**Pseudomonas aeruginosa rpmA Large ribosomal subunit protein bL27**

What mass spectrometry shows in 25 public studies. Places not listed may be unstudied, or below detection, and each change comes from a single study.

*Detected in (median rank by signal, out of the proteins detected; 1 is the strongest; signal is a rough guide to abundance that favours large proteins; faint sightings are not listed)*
• cultured cells (Pseudomonas aeruginosa with Pseudomonas phage phiKZ) — no. 46 of 3000 (2 studies, 16 to 76)
• intracellular in epithelial cells (Pseudomonas aeruginosa with Homo sapiens) — no. 100 of 4200 (1 study)
• cultured cells (Pseudomonas aeruginosa with Pseudomonas phage WCHPA-P1) — no. 93 of 3400 (1 study)
• cultured cells — no. 210 of 2700 (17 studies, middle half 140 to 380)
• pellicle biofilm — no. 1000 of 1800 (1 study)

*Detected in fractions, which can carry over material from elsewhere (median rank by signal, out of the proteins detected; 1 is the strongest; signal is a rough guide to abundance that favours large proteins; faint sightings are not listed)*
• cultured cells, soluble fraction — no. 59 of 2200 (1 study)
• cultured cells, membranes — no. 62 of 2000 (2 studies, 54 to 71)
• cultured cells, extracellular vesicles — no. 160 of 1800 (1 study)

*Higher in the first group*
• Pseudomonas aeruginosa cultured in LB medium to early stationary phase; oxaborole-resistant mutant 10 vs wild type: 1.5× (n=4)
• Pseudomonas aeruginosa UCBPP-PA14 cells in MOPS minimal medium; nutrient-replete growth vs 48 h nitrogen starvation: 3.9× (n=4)
• Pseudomonas aeruginosa PA14 liquid cultures; 3 h vs 1 h of growth: 1.7× (n=4)
• Pseudomonas aeruginosa PAO1 cells; 10 µM D3 vs DMSO: 2.1× (n=4)

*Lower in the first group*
• Pseudomonas aeruginosa PA14 cells grown in metal-replete chemically defined medium; 10 µM calprotectin vs untreated: 1.5× (n=5)
• Pseudomonas aeruginosa PA14 liquid cultures; 6 h vs 1 h of growth: 15× (n=4)
• Pseudomonas aeruginosa PA14 liquid cultures; 10 h vs 1 h of growth: 8.7× (n=4)